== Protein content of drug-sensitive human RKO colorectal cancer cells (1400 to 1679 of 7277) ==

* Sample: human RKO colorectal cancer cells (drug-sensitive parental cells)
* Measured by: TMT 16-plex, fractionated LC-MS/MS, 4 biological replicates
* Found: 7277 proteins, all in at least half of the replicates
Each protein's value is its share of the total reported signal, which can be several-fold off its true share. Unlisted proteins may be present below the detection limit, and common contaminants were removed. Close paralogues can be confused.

Gene,Protein name,Amount (ppm)
UBE3A,Ubiquitin-protein ligase E3A,130
U2SURP,U2 snRNP-associated SURP motif-containing protein,130
RNH1,Ribonuclease inhibitor,130
REXO2,"Oligoribonuclease, mitochondrial",130
SPTLC1,Serine palmitoyltransferase 1,130
FAM162A,Protein FAM162A,130
PLAA,Phospholipase A-2-activating protein,130
NDUFS3,"NADH dehydrogenase [ubiquinone] iron-sulfur protein 3, mitochondrial",130
PRRC1,Protein PRRC1,130
PPIG,Peptidyl-prolyl cis-trans isomerase G,130
UBE2N,Ubiquitin-conjugating enzyme E2 N,130
MYO1C,Unconventional myosin-Ic,130
TFG,Protein TFG,130
MAPK3,Mitogen-activated protein kinase 3,130
MRPL15,Large ribosomal subunit protein uL15m,130
MBD2,Methyl-CpG-binding domain protein 2,130
SEC16A,Protein transport protein Sec16A,130
NDUFAF2,NADH dehydrogenase [ubiquinone] 1 alpha subcomplex assembly factor 2,130
WDR36,WD repeat-containing protein 36,130
NKRF,NF-kappa-B-repressing factor,130
GLG1,Golgi apparatus protein 1,130
TP53BP1,TP53-binding protein 1,130
DFFA,DNA fragmentation factor subunit alpha,130
GTF3C5,General transcription factor 3C polypeptide 5,130
IDI1,Isopentenyl-diphosphate Delta-isomerase 1,130
FAU,Ubiquitin-like FUBI-ribosomal protein eS30 fusion protein,130
ATAD2,ATPase family AAA domain-containing protein 2,130
PDCD5,Programmed cell death protein 5,130
TRAM1,Translocating chain-associated membrane protein 1,130
MCMBP,Mini-chromosome maintenance complex-binding protein,130
MESD,LRP chaperone MESD,130
KPNA3,Importin subunit alpha-4,130
RAB8A,Ras-related protein Rab-8A,130
MDC1,Mediator of DNA damage checkpoint protein 1,130
CLIC4,Chloride intracellular channel protein 4,130
CMAS,N-acylneuraminate cytidylyltransferase,130
ACAD9,"Complex I assembly factor ACAD9, mitochondrial",130
IDH3B,"Isocitrate dehydrogenase [NAD] subunit beta, mitochondrial",130
GBE1,"1,4-alpha-glucan-branching enzyme",130
ATG3,Ubiquitin-like-conjugating enzyme ATG3,130
CRAT,Carnitine O-acetyltransferase,130
COX5B,"Cytochrome c oxidase subunit 5B, mitochondrial",130
CALD1,Caldesmon,130
PRKAR1A,cAMP-dependent protein kinase type I-alpha regulatory subunit,130
NDUFB4,NADH dehydrogenase [ubiquinone] 1 beta subcomplex subunit 4,130
GTF3C1,General transcription factor 3C polypeptide 1,130
HDGFL2,Hepatoma-derived growth factor-related protein 2,130
LMAN1,Protein ERGIC-53,130
BROX,BRO1 domain-containing protein BROX,130
UTP18,U3 small nucleolar RNA-associated protein 18 homolog,130
ARGLU1,Arginine and glutamate-rich protein 1,130
MRPS31,Small ribosomal subunit protein mS31,130
IWS1,Protein IWS1 homolog,120
UBE2D2,Ubiquitin-conjugating enzyme E2 D2,120
CSTF2,Cleavage stimulation factor subunit 2,120
VCPIP1,Deubiquitinating protein VCPIP1,120
PDXK,Pyridoxal kinase,120
TES,Testin,120
ADK,Adenosine kinase,120
HMGB3,High mobility group protein B3,120
MRPL17,Large ribosomal subunit protein bL17m,120
YY1,Transcriptional repressor protein YY1,120
PHIP,PH-interacting protein,120
MIA3,Transport and Golgi organization protein 1 homolog,120
CSTF3,Cleavage stimulation factor subunit 3,120
HMOX1,Heme oxygenase 1,120
NOSIP,Nitric oxide synthase-interacting protein,120
GAPVD1,GTPase-activating protein and VPS9 domain-containing protein 1,120
RNPEP,Aminopeptidase B,120
NUDT5,ADP-sugar pyrophosphatase,120
FAM91A1,Protein FAM91A1,120
HEXB,Beta-hexosaminidase subunit beta,120
NQO2,Ribosyldihydronicotinamide dehydrogenase [quinone],120
CPT2,"Carnitine O-palmitoyltransferase 2, mitochondrial",120
ICAM1,Intercellular adhesion molecule 1,120
FDPS,Farnesyl pyrophosphate synthase,120
IK,Protein Red,120
NUP58,Nucleoporin p58/p45,120
FAHD1,"Oxaloacetate tautomerase FAHD1, mitochondrial",120
UBE2I,SUMO-conjugating enzyme UBC9,120
SREK1,Splicing regulatory glutamine/lysine-rich protein 1,120
ILKAP,Integrin-linked kinase-associated serine/threonine phosphatase 2C,120
LSM6,U6 snRNA-associated Sm-like protein LSm6,120
IDH3G,"Isocitrate dehydrogenase [NAD] subunit gamma, mitochondrial",120
PRKACA,cAMP-dependent protein kinase catalytic subunit alpha,120
RHEB,GTP-binding protein Rheb,120
SCARB2,Lysosome membrane protein 2,120
STX12,Syntaxin-12,120
GLO1,Lactoylglutathione lyase,120
MRPS23,Small ribosomal subunit protein mS23,120
PPAN,Suppressor of SWI4 1 homolog,120
IPO8,Importin-8,120
RRM2,Ribonucleoside-diphosphate reductase subunit M2,120
RPRD1A,Regulation of nuclear pre-mRNA domain-containing protein 1A,120
SEC61B,Protein transport protein Sec61 subunit beta,120
YWHAH,14-3-3 protein eta,120
ZC3H4,Zinc finger CCCH domain-containing protein 4,120
GOLGA2,Golgin subfamily A member 2,120
AIP,AH receptor-interacting protein,120
PRKAR2A,cAMP-dependent protein kinase type II-alpha regulatory subunit,120
SYMPK,Symplekin,120
KLC2,Kinesin light chain 2,120
KYAT3,Kynurenine--oxoglutarate transaminase 3,120
NHERF1,Na(+)/H(+) exchange regulatory cofactor NHE-RF1,120
ILK,Scaffold protein ILK,120
DDX50,ATP-dependent RNA helicase DDX50,120
WDR12,Ribosome biogenesis protein WDR12,120
NDUFV1,"NADH dehydrogenase [ubiquinone] flavoprotein 1, mitochondrial",120
ESD,S-formylglutathione hydrolase,120
SF3B6,Splicing factor 3B subunit 6,120
BAG6,Large proline-rich protein BAG6,120
SQOR,"Sulfide:quinone oxidoreductase, mitochondrial",120
COLGALT1,Procollagen galactosyltransferase 1,120
PSPH,Phosphoserine phosphatase,120
AARS2,"Alanine--tRNA ligase, mitochondrial",120
DDT,D-dopachrome decarboxylase,120
ZMAT2,Zinc finger matrin-type protein 2,120
SACM1L,Phosphatidylinositol-3-phosphatase SAC1,120
ZMPSTE24,CAAX prenyl protease 1 homolog,120
SRPK1,SRSF protein kinase 1,120
MRPS5,Small ribosomal subunit protein uS5m,120
PAFAH1B3,Platelet-activating factor acetylhydrolase IB subunit alpha1,120
ZNF326,DBIRD complex subunit ZNF326,120
DNAJC3,DnaJ homolog subfamily C member 3,120
ENSA,Alpha-endosulfine,120
RFC4,Replication factor C subunit 4,120
MEMO1,Protein MEMO1,120
CUX1,Homeobox protein cut-like 1,120
ATP1B3,Sodium/potassium-transporting ATPase subunit beta-3,120
SUCLG1,"Succinate--CoA ligase [ADP/GDP-forming] subunit alpha, mitochondrial",120
MYO18A,Unconventional myosin-XVIIIa,120
TFIP11,Tuftelin-interacting protein 11,120
ELP1,Elongator complex protein 1,120
PGP,Glycerol-3-phosphate phosphatase,120
BTAF1,TATA-binding protein-associated factor 172,120
ARL6IP1,ADP-ribosylation factor-like protein 6-interacting protein 1,120
ACTL6A,Actin-like protein 6A,120
TSNAX,Translin-associated protein X,120
RELA,Transcription factor p65,120
VPS4B,Vacuolar protein sorting-associated protein 4B,120
KPNA6,Importin subunit alpha-7,120
ARFGAP2,ADP-ribosylation factor GTPase-activating protein 2,110
TTLL12,Tubulin--tyrosine ligase-like protein 12,110
MLF2,Myeloid leukemia factor 2,110
MRPL39,Large ribosomal subunit protein mL39,110
GRPEL1,"GrpE protein homolog 1, mitochondrial",110
KIF21A,Kinesin-like protein KIF21A,110
GNS,N-acetylglucosamine-6-sulfatase,110
QRICH1,Transcriptional regulator QRICH1,110
MYO9B,Unconventional myosin-IXb,110
TRMT112,Multifunctional methyltransferase subunit TRM112-like protein,110
RRM2B,Ribonucleoside-diphosphate reductase subunit M2 B,110
CSRP1,Cysteine and glycine-rich protein 1,110
DDX51,ATP-dependent RNA helicase DDX51,110
DCAF1,DDB1- and CUL4-associated factor 1,110
PREB,Guanine nucleotide-exchange factor SEC12,110
PCYT1A,Choline-phosphate cytidylyltransferase A,110
HCCS,Holocytochrome c-type synthase,110
SDAD1,Protein SDA1 homolog,110
ECI2,Enoyl-CoA delta isomerase 2,110
NDUFS6,"NADH dehydrogenase [ubiquinone] iron-sulfur protein 6, mitochondrial",110
HELLS,Lymphoid-specific helicase,110
NUP54,Nucleoporin p54,110
QDPR,Dihydropteridine reductase,110
STRBP,Spermatid perinuclear RNA-binding protein,110
SRFBP1,Serum response factor-binding protein 1,110
CCDC6,Coiled-coil domain-containing protein 6,110
ABI1,Abl interactor 1,110
NUDT19,Acyl-coenzyme A diphosphatase NUDT19,110
ATP6V0A1,V-type proton ATPase 116 kDa subunit a 1,110
HMGN1,Non-histone chromosomal protein HMG-14,110
NUDT9,"ADP-ribose pyrophosphatase, mitochondrial",110
DHCR24,Delta(24)-sterol reductase,110
TOE1,Target of EGR1 protein 1,110
ATRX,Transcriptional regulator ATRX,110
EXOSC5,Exosome complex component RRP46,110
GATD3B,"Putative glutamine amidotransferase-like class 1 domain-containing protein 3B, mitochondrial",110
ATP6V1E1,V-type proton ATPase subunit E 1,110
RAB13,Ras-related protein Rab-13,110
ANP32E,Acidic leucine-rich nuclear phosphoprotein 32 family member E,110
EXOSC8,Exosome complex component RRP43,110
RBM8A,RNA-binding protein 8A,110
EIF3K,Eukaryotic translation initiation factor 3 subunit K,110
PLS3,Plastin-3,110
RHOC,Rho-related GTP-binding protein RhoC,110
M6PR,Cation-dependent mannose-6-phosphate receptor,110
PAFAH1B1,Platelet-activating factor acetylhydrolase IB subunit beta,110
NDUFAF4,NADH dehydrogenase [ubiquinone] 1 alpha subcomplex assembly factor 4,110
DNAJC9,DnaJ homolog subfamily C member 9,110
BCAT2,"Branched-chain-amino-acid aminotransferase, mitochondrial",110
RBM15,RNA-binding protein 15,110
CUL5,Cullin-5,110
TIMM50,Mitochondrial import inner membrane translocase subunit TIM50,110
AKAP8,A-kinase anchor protein 8,110
AQR,RNA helicase aquarius,110
ATP6V1G1,V-type proton ATPase subunit G 1,110
MVP,Major vault protein,110
TMOD3,Tropomodulin-3,110
CHCHD2,Coiled-coil-helix-coiled-coil-helix domain-containing protein 2,110
PHF5A,PHD finger-like domain-containing protein 5A,110
MLEC,Malectin,110
IGF2BP3,Insulin-like growth factor 2 mRNA-binding protein 3,110
THOC3,THO complex subunit 3,110
CPSF3,Cleavage and polyadenylation specificity factor subunit 3,110
PALM2AKAP2,PALM2-AKAP2 fusion protein,110
SEH1L,Nucleoporin SEH1,110
MYO5A,Unconventional myosin-Va,110
VPS29,Vacuolar protein sorting-associated protein 29,110
PARD3,Partitioning defective 3 homolog,110
OGT,UDP-N-acetylglucosamine--peptide N-acetylglucosaminyltransferase 110 kDa subunit,110
TFB2M,"Dimethyladenosine transferase 2, mitochondrial",110
GPATCH4,G patch domain-containing protein 4,110
UTP11,Probable U3 small nucleolar RNA-associated protein 11,110
ECHDC1,Ethylmalonyl-CoA decarboxylase,110
CTNNA1,Catenin alpha-1,110
NDUFA10,"NADH dehydrogenase [ubiquinone] 1 alpha subcomplex subunit 10, mitochondrial",110
PTPN23,Tyrosine-protein phosphatase non-receptor type 23,110
DIABLO,Diablo IAP-binding mitochondrial protein,110
KIF2C,Kinesin-like protein KIF2C,110
GNL1,Guanine nucleotide-binding protein-like 1,110
KIFAP3,Kinesin-associated protein 3,110
PTDSS1,Phosphatidylserine synthase 1,110
PUM1,Pumilio homolog 1,110
NOL10,Nucleolar protein 10,110
SNRPF,Small nuclear ribonucleoprotein F,110
MTA1,Metastasis-associated protein MTA1,110
NUP210,Nuclear pore membrane glycoprotein 210,110
ACACA,Acetyl-CoA carboxylase 1,110
RCL1,RNA 3'-terminal phosphate cyclase-like protein,110
POLD1,DNA polymerase delta catalytic subunit,110
SURF4,Surfeit locus protein 4,110
PYCR2,Pyrroline-5-carboxylate reductase 2,110
UQCRB,Cytochrome b-c1 complex subunit 7,110
NDUFV2,"NADH dehydrogenase [ubiquinone] flavoprotein 2, mitochondrial",110
BIRC6,Dual E2 ubiquitin-conjugating enzyme/E3 ubiquitin-protein ligase BIRC6,110
ATXN2,Ataxin-2,110
CCDC50,Coiled-coil domain-containing protein 50,110
UBL5,Ubiquitin-like protein 5,100
NDUFA4,Cytochrome c oxidase subunit NDUFA4,100
SH3BGRL,Adapter SH3BGRL,100
SRM,Spermidine synthase,100
SEC62,Translocation protein SEC62,100
VPS26A,Vacuolar protein sorting-associated protein 26A,100
SPOUT1,28S rRNA (uridine-N(3))-methyltransferase,100
TMEM43,Transmembrane protein 43,100
SNX1,Sorting nexin-1,100
PDCD6,Programmed cell death protein 6,100
MARS2,"Methionine--tRNA ligase, mitochondrial",100
DHX29,ATP-dependent RNA helicase DHX29,100
DNAJC11,DnaJ homolog subfamily C member 11,100
LGALS3,Galectin-3,100
GATAD2B,Transcriptional repressor p66-beta,100
BYSL,Bystin,100
LAMB3,Laminin subunit beta-3,100
STK24,Serine/threonine-protein kinase 24,100
NT5DC1,5'-nucleotidase domain-containing protein 1,100
CHERP,Calcium homeostasis endoplasmic reticulum protein,100
MTCH2,Mitochondrial carrier homolog 2,100
PPP6C,Serine/threonine-protein phosphatase 6 catalytic subunit,100
MRPS11,Small ribosomal subunit protein uS11m,100
NDUFA6,NADH dehydrogenase [ubiquinone] 1 alpha subcomplex subunit 6,100
TBL1XR1,F-box-like/WD repeat-containing protein TBL1XR1,100
CTSA,Lysosomal protective protein,100
PAPSS1,Bifunctional 3'-phosphoadenosine 5'-phosphosulfate synthase 1,100
HEBP1,Heme-binding protein 1,100
NAXE,NAD(P)H-hydrate epimerase,100
THOC5,THO complex subunit 5,100
SCCPDH,Saccharopine dehydrogenase-like oxidoreductase,100
SUZ12,Polycomb protein SUZ12,100
MRPL3,Large ribosomal subunit protein uL3m,100
THOC1,THO complex subunit 1,100
CHCHD6,MICOS complex subunit MIC25,100
SYAP1,Synapse-associated protein 1,100
CHMP1A,Charged multivesicular body protein 1a,100
PPIL4,Peptidyl-prolyl cis-trans isomerase-like 4,100
RNPS1,RNA-binding protein with serine-rich domain 1,100
CEP290,Centrosomal protein of 290 kDa,100
UBE2L3,Ubiquitin-conjugating enzyme E2 L3,100
NOP16,Nucleolar protein 16,100
OGFOD1,Prolyl 3-hydroxylase OGFOD1,100